tolA, Tol-Pal system protein TolA in Escherichia coli

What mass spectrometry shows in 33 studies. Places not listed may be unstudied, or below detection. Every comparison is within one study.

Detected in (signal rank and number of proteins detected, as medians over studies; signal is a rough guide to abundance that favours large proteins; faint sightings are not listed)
* cultured cells (Escherichia coli with Escherichia virus T7) — rank 850 of 2700 (1 study)
* cultured cells — rank 980 of 2100 (26 studies, middle half 830 to 1200)
* biofilm — rank 1500 of 2400 (1 study)

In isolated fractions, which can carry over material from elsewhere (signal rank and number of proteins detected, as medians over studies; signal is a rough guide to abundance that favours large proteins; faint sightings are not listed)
* cultured cells, membrane vesicles, gradient fraction 5 — rank 99 of 2000 (1 study)
* cultured cells, membrane vesicles, gradient fraction 4 — rank 110 of 2000 (1 study)
* cultured cells, membrane vesicles, gradient fraction 6 — rank 120 of 2000 (1 study)
* cultured cells, membrane vesicles, gradient fraction 3 — rank 140 of 1600 (1 study)
* cultured cells, membranes — rank 170 of 2000 (1 study)
* cultured cells, membrane vesicles, gradient fraction 7 — rank 200 of 2000 (1 study)
* cultured cells, membrane vesicles, gradient fraction 11 — rank 200 of 1900 (1 study)
* cultured cells, membrane vesicles, gradient fraction 8 — rank 340 of 2000 (1 study)

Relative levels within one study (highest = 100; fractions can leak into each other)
* fractions of cultured cells: membrane vesicles, gradient fraction 4 100, membrane vesicles, gradient fraction 5 93, membrane vesicles, gradient fraction 6 76, membrane vesicles, gradient fraction 3 76, down to membrane vesicles 30

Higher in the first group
* 45 min outgrowth vs stationary phase (0 min), in Escherichia coli K-12 cells growing in LB: 2.8× (n=2)
* 90 min outgrowth vs stationary phase (0 min), in Escherichia coli K-12 cells growing in LB: 11× (n=2)
* nitroxoline-resistant mutant M10 vs wild type, in Escherichia coli ATCC 25922 grown to early stationary phase in Mueller-Hinton broth: 1.9× (n=4)

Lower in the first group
* early stationary phase vs exponential phase, in Escherichia coli K-12 DH5α cells grown in M9LB medium: 1.4× (n=3)
* 2,2'-dipyridyl (iron chelation) vs no chelator, in tusA deletion, in Escherichia coli BW25113 cells grown anaerobically in LB with nitrate: 1.6× (n=3)

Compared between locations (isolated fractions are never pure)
* Tris/Triton X-100-soluble fraction vs Tris-soluble fraction, in Escherichia coli K-12 MG1655 cells grown in LB to early stationary phase: quantified only in Triton-soluble (n=3)